Title: Mus musculus Yae1 domain-containing 1 (Yae1d1) [Q9DAY6]

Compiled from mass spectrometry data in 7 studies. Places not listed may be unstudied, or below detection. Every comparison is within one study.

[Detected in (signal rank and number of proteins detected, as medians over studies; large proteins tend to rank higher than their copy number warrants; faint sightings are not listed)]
  neural progenitor cells | #4100 of 6300 (1 study)
  embryonic stem cells | #4600 of 7200 (1 study)
  liver | #4500 of 6600 (1 study)
  spinal cord stem cell cultures | #5100 of 7700 (1 study)

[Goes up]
  wild-type Citrobacter rodentium infection vs uninfected — intestinal epithelial cells isolated from the colon of mice — 1.5-fold (n=2)
  IL-4 and IL-33 vs untreated — cultured primary mouse mast cells — 1.6-fold (n=4)

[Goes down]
  epiblast-like cells (48 h differentiation) vs naive embryonic stem cells, both wild type — epiblast-like cells differentiated for 48 h from mouse J1 embryonic stem cells vs naive mouse J1 embryonic stem cells cultured in 2i/LIF — 1.6-fold (n=3)